# Rattus norvegicus Cir1, Corepressor interacting with RBPJ 1

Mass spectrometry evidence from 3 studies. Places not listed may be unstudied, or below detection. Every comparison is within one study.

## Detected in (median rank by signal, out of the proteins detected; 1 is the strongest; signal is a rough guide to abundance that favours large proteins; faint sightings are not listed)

• cultured neuronal cells [rank 3400 of 6300 (1 study)]

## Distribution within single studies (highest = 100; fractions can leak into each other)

• fractions of INS-1E cells: nucleus 100, whole 7, membranes 5

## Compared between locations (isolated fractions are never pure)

• Rattus norvegicus INS-1E cells | nucleus vs total lysate | 12x higher (n=3)

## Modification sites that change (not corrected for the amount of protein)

• S426 phosphorylation (Q5U2T8): differentiated rat L6 myotubes | hyperosmotic stress vs untreated | 2.8x lower (n=3)